Competition of fendiline photoprobe labelling by fourfold-MIC parent compound in Acinetobacter baumannii

A. baumannii cultures were pre-treated with the fendiline-derived antibacterial CB-F-109 at four times its minimal inhibitory concentration. They then received a UV-activated photoaffinity probe version of the compound, and crosslinked proteins were enriched on streptavidin beads. Loss of labelling under competition would mark proteins that the parent compound occupies.

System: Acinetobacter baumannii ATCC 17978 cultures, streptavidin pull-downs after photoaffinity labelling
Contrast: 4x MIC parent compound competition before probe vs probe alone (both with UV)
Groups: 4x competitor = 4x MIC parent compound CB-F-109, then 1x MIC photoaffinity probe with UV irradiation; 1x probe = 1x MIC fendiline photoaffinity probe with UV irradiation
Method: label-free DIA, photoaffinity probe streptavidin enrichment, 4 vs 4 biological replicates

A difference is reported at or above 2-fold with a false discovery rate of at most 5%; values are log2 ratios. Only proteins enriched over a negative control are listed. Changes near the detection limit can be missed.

Of 1107 proteins compared, 1 was higher and 1 lower in “4x competitor” than in “1x probe”.

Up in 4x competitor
AUO97_18395 Beta-lactamase family protein [+5.7, 4/4 agree]

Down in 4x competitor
AUO97_02645 Recombinase [-1.8, 3/3 agree]

At this competitor dose almost no probe-labelled proteins were measurably displaced. A beta-lactamase family protein increased strongly in the pull-downs after pre-treatment, and a recombinase decreased.